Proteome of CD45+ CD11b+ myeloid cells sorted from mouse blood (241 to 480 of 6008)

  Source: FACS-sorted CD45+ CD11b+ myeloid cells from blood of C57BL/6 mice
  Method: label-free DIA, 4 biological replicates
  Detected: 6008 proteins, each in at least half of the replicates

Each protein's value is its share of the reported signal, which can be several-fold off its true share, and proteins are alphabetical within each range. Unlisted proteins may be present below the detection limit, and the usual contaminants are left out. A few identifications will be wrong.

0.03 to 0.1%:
  Ank1 – Ankyrin-1
  Ankfy1 – Rabankyrin-5
  Anxa5 – Annexin A5
  Ap3b1 – AP-3 complex subunit beta-1
  Apmap – Adipocyte plasma membrane-associated protein
  Arf2 – ADP-ribosylation factor 2
  Atp5f1b – ATP synthase F(1) complex catalytic subunit beta, mitochondrial
  Atp5po – ATP synthase peripheral stalk subunit OSCP, mitochondrial
  Calr – Calreticulin
  Capn1 – Calpain-1 catalytic subunit
  Capza2 – F-actin-capping protein subunit alpha-2
  Cast – Calpastatin
  Cd44 – CD44 antigen
  Cd63 – CD63 antigen
  Chd4 – Chromodomain-helicase-DNA-binding protein 4
  Chi3l1 – Chitinase-3-like protein 1
  Cltc – Clathrin heavy chain 1
  Cmtr1 – Cap-specific mRNA (nucleoside-2'-O-)-methyltransferase 1
  Cnn2 – Calponin-2
  Cpne3 – Copine-3
  Ctsh – Pro-cathepsin H
  Cycs – Cytochrome c, somatic
  Cyrib – CYFIP-related Rac1 interactor B
  Ddx39b – Spliceosome RNA helicase Ddx39b
  Dnajb1 – DnaJ homolog subfamily B member 1
  Eif4a1 – Eukaryotic initiation factor 4A-I
  Fgr – Tyrosine-protein kinase Fgr
  Fkbp1a – Peptidyl-prolyl cis-trans isomerase FKBP1A
  Foxo3 – Forkhead box protein O3
  Gda – Guanine deaminase
  Gstm1 – Glutathione S-transferase Mu 1
  Gusb – Beta-glucuronidase
  Gzma – Granzyme A
  Hcfc1 – Host cell factor 1
  Hck – Tyrosine-protein kinase HCK
  Hdgfl2 – Hepatoma-derived growth factor-related protein 2
  Hnrnpa1 – Heterogeneous nuclear ribonucleoprotein A1
  Hnrnpab – Heterogeneous nuclear ribonucleoprotein A/B
  Hnrnpc – Heterogeneous nuclear ribonucleoproteins C1/C2
  Hnrnpdl – Heterogeneous nuclear ribonucleoprotein D-like
  Hnrnph1 – Heterogeneous nuclear ribonucleoprotein H
  Hnrnpm – Heterogeneous nuclear ribonucleoprotein M
  Hp – Haptoglobin
  Hspa4 – Heat shock 70 kDa protein 4
  Idh1 – Isocitrate dehydrogenase [NADP] cytoplasmic
  Ikbkb – Inhibitor of nuclear factor kappa-B kinase subunit beta
  Kifc5b – Kinesin-like protein
  Lasp1 – LIM and SH3 domain protein 1
  Lcp2 – Lymphocyte cytosolic protein 2
  Lgals3 – Galectin-3
  Lims1 – LIM and senescent cell antigen-like-containing domain protein 1
  Lmnb1 – Lamin-B1
  Lsp1 – Lymphocyte-specific protein 1
  Ly6c2 – Lymphocyte antigen 6C2
  Map1lc3b – Microtubule-associated protein 1 light chain 3 beta
  Mdh1 – Malate dehydrogenase, cytoplasmic
  Myl9 – Myosin regulatory light polypeptide 9
  Myo1g – Unconventional myosin-Ig
  Nceh1 – Neutral cholesterol ester hydrolase 1
  Ncf1 – Neutrophil cytosol factor 1
  Ncf4 – Neutrophil cytosol factor 4
  P10404 – MLV-related proviral Env polyprotein
  Pcbp1 – Poly(rC)-binding protein 1
  Pde12 – 2',5'-phosphodiesterase 12
  Pepd – Xaa-Pro dipeptidase
  Phf5a – PHD finger-like domain-containing protein 5A
  Pnp – Purine nucleoside phosphorylase
  Ppp1cb – Serine/threonine-protein phosphatase PP1-beta catalytic subunit
  Ppp6r3 – Serine/threonine-protein phosphatase 6 regulatory subunit 3
  Psmb6 – Proteasome subunit beta type-6
  Psmd4 – 26S proteasome non-ATPase regulatory subunit 4
  Ptbp1 – Polypyrimidine tract-binding protein 1
  Rab11b – Ras-related protein Rab-11B
  Rab4b – Ras-related protein Rab-4B
  Rab5c – Ras-related protein Rab-5C
  Rac1 – Ras-related C3 botulinum toxin substrate 1
  Rack1 – Small ribosomal subunit protein RACK1
  Rbbp5 – Retinoblastoma-binding protein 5
  Rnf213 – E3 ubiquitin-protein ligase RNF213
  Rpl21 – Large ribosomal subunit protein eL21
  Rps16 – Small ribosomal subunit protein uS9
  Rps6ka1 – Ribosomal protein S6 kinase
  Rsf1 – Remodeling and spacing factor 1
  Sfxn2 – Sideroflexin-2
  Slc2a3 – Solute carrier family 2, facilitated glucose transporter member 3
  Snrpd3 – Small nuclear ribonucleoprotein Sm D3
  Sptbn1 – Spectrin beta chain, non-erythrocytic 1
  Srsf2 – Serine/arginine-rich splicing factor 2
  Sun2 – SUN domain-containing protein 2
  Syncrip – Heterogeneous nuclear ribonucleoprotein Q
  Tmed3 – Transmembrane emp24 domain-containing protein 3
  Tmpo – Lamina-associated polypeptide 2, isoforms alpha/zeta
  Tnfaip8l2 – Tumor necrosis factor alpha-induced protein 8-like protein 2
  Tsnax – Translin-associated protein X
  Tubb6 – Tubulin beta-6 chain
  Uba1 – Ubiquitin-like modifier-activating enzyme 1
  Vcp – Transitional endoplasmic reticulum ATPase
  Ywhab – 14-3-3 protein beta/alpha

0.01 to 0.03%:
  Acadm – Medium-chain specific acyl-CoA dehydrogenase, mitochondrial
  Aifm1 – Apoptosis-inducing factor 1, mitochondrial
  Anp32b – Acidic leucine-rich nuclear phosphoprotein 32 family member B
  Aprt – Adenine phosphoribosyltransferase
  Arhgap17 – Rho GTPase-activating protein 17
  Arhgef1 – Rho guanine nucleotide exchange factor 1
  Arpc1a – Actin-related protein 2/3 complex subunit 1A
  Atg7 – Ubiquitin-like modifier-activating enzyme ATG7
  Atp6v1a – V-type proton ATPase catalytic subunit A
  B4galt5 – Beta-1,4-galactosyltransferase 5
  Btk – Tyrosine-protein kinase BTK
  C5 – Complement C5
  Cct6a – T-complex protein 1 subunit zeta
  Cct8 – T-complex protein 1 subunit theta
  Cd37 – Leukocyte antigen CD37
  Cd47 – Leukocyte surface antigen CD47
  Clic1 – Chloride intracellular channel protein 1
  Clip1 – CAP-Gly domain-containing linker protein 1
  Col15a1 – Collagen alpha-1(XV) chain
  Col2a1 – Collagen alpha-1(II) chain
  Col6a3 – Collagen, type VI, alpha 3
  Copb2 – Coatomer subunit beta'
  Cops6 – COP9 signalosome complex subunit 6
  Coro1b – Coronin-1B
  Cs – Citrate synthase, mitochondrial
  Cyba – Cytochrome b-245 light chain
  Ddx5 – Probable ATP-dependent RNA helicase DDX5
  Dgka – Diacylglycerol kinase alpha
  Dnajc1 – DnaJ homolog subfamily C member 1
  Dnm2 – Dynamin-2
  Dock10 – Dedicator of cytokinesis protein 10
  Dpp3 – Dipeptidyl peptidase 3
  Drg1 – Developmentally-regulated GTP-binding protein 1
  Eef1g – Elongation factor 1-gamma
  Efhd2 – EF hand domain containing 2
  Ehd1 – EH domain-containing protein 1
  Eml4 – Echinoderm microtubule-associated protein-like 4
  Exog – Nuclease EXOG, mitochondrial
  Ezr – Ezrin
  F5 – Coagulation factor V
  Fermt3 – Fermitin family homolog 3
  Fis1 – Mitochondrial fission 1 protein
  Fkbp5 – Peptidyl-prolyl cis-trans isomerase FKBP5
  Flad1 – FAD synthase
  Fus – RNA-binding protein FUS
  Gbf1 – Golgi-specific brefeldin A-resistance guanine nucleotide exchange factor 1
  Gcn1 – Stalled ribosome sensor GCN1
  Glud1 – Glutamate dehydrogenase 1, mitochondrial
  Gnb1 – Guanine nucleotide-binding protein G(I)/G(S)/G(T) subunit beta-1
  Gnb2 – Guanine nucleotide-binding protein G(I)/G(S)/G(T) subunit beta-2
  Got2 – Aspartate aminotransferase, mitochondrial
  H2-K1 – H-2 class I histocompatibility antigen, K-B alpha chain
  Hdac1 – Histone deacetylase 1
  Hnrnpf – Heterogeneous nuclear ribonucleoprotein F
  Hnrnph2 – Heterogeneous nuclear ribonucleoprotein H2
  Hnrnpl – Heterogeneous nuclear ribonucleoprotein L
  Hook3 – Protein Hook homolog 3
  Hp1bp3 – Heterochromatin protein 1-binding protein 3
  Hprt1 – Hypoxanthine-guanine phosphoribosyltransferase
  Hsd17b4 – Peroxisomal multifunctional enzyme type 2
  Hyou1 – Hypoxia up-regulated protein 1
  Ifitm3 – Interferon-induced transmembrane protein 3
  Ilk – Scaffold protein ILK
  Inpp5d – Phosphatidylinositol 3,4,5-trisphosphate 5-phosphatase 1
  Jmjd6 – Bifunctional arginine demethylase and lysyl-hydroxylase JMJD6
  Lman2 – Vesicular integral-membrane protein VIP36
  Lpgat1 – Acyl-CoA:lysophosphatidylglycerol acyltransferase 1
  Mcpt8 – Mast cell protease 8
  Mrc2 – C-type mannose receptor 2
  Myl6 – Myosin light polypeptide 6
  Myo1f – Myosin IF
  Naglu – Alpha-N-acetylglucosaminidase
  Ndufv1 – NADH dehydrogenase [ubiquinone] flavoprotein 1, mitochondrial
  Npm1 – Nucleophosmin
  Nt5c2 – Cytosolic purine 5'-nucleotidase
  P4hb – Protein disulfide-isomerase
  Padi4 – Protein-arginine deiminase type-4
  Pcolce – Procollagen C-endopeptidase enhancer 1
  Pdia6 – Protein disulfide-isomerase A6
  Plbd1 – Phospholipase B-like 1
  Plek – Pleckstrin
  Plp2 – Proteolipid protein 2
  Ppp2r1a – Serine/threonine-protein phosphatase 2A 65 kDa regulatory subunit A alpha isoform
  Ppt1 – Palmitoyl-protein thioesterase 1
  Psat1 – Phosphoserine aminotransferase
  Psma4 – Proteasome subunit alpha type-4
  Psma6 – Proteasome subunit alpha type-6
  Psmb1 – Proteasome subunit beta type-1
  Psmb3 – Proteasome subunit beta type-3
  Psmc6 – 26S proteasome regulatory subunit 10B
  Ptgr1 – Prostaglandin reductase 1
  Rhog – Rho-related GTP-binding protein RhoG
  Ric8a – Chaperone Ric-8A
  Rpl11 – Large ribosomal subunit protein uL5
  Rpl13 – Large ribosomal subunit protein eL13
  Rpl23 – Large ribosomal subunit protein uL14
  Rpl27 – Large ribosomal subunit protein eL27
  Rplp0 – Large ribosomal subunit protein uL10
  Rpn1 – Dolichyl-diphosphooligosaccharide--protein glycosyltransferase subunit 1
  Rpn2 – Dolichyl-diphosphooligosaccharide--protein glycosyltransferase subunit 2
  Rps13 – Small ribosomal subunit protein uS15
  Rps15a – Small ribosomal subunit protein uS8
  Rps19 – Small ribosomal subunit protein eS19
  Rps20 – Small ribosomal subunit protein uS10
  Rps28 – Small ribosomal subunit protein eS28
  Rps29 – Small ribosomal subunit protein uS14
  Rps3 – Small ribosomal subunit protein uS3
  Rps4x – Small ribosomal subunit protein eS4
  Rps5 – Small ribosomal subunit protein uS7
  Rsu1 – Ras suppressor protein 1
  S100a11 – Protein S100-A11
  Septin7 – Septin-7
  Sfpq – Splicing factor proline/glutamine rich (polypyrimidine tract binding protein associated)
  Slc25a3 – Solute carrier family 25 member 3
  Snd1 – Staphylococcal nuclease domain-containing protein 1
  Snrpb/Snrpn – Small nuclear ribonucleoprotein-associated protein B
  Sod2 – Superoxide dismutase [Mn], mitochondrial
  Spag9 – C-Jun-amino-terminal kinase-interacting protein 4
  Spta1 – Spectrin alpha chain, erythrocytic 1
  Sptan1 – Spectrin alpha chain, non-erythrocytic 1
  Srsf1 – Serine/arginine-rich splicing factor 1
  St13 – Hsc70-interacting protein
  Stk24 – Serine/threonine-protein kinase 24
  Stxbp2 – Syntaxin binding protein 2
  Sub1 – Activated RNA polymerase II transcriptional coactivator p15
  Tapbp – Tapasin
  Tiam1 – T cell lymphoma invasion and metastasis 1
  Timm17b – Mitochondrial import inner membrane translocase subunit Tim17-B
  Tnfaip2 – Tumor necrosis factor alpha-induced protein 2
  Tpm1 – Tropomyosin 1, alpha
  Trappc3 – Trafficking protein particle complex subunit 3
  Trappc9 – Trafficking protein particle complex subunit 9
  Tspo – Translocator protein
  Tuba1c – Tubulin alpha-1C chain
  Twf2 – Twinfilin-2
  Ube2d3 – Ubiquitin-conjugating enzyme E2 D3
  Ube2l3 – Ubiquitin-conjugating enzyme E2 L3
  Vamp8 – Vesicle-associated membrane protein 8
  Vdac2 – Non-selective voltage-gated ion channel VDAC2
  Xdh – Xanthine dehydrogenase/oxidase
  Ybx1 – Y-box-binding protein 1
  Zzef1 – Zinc finger, ZZ-type with EF hand domain 1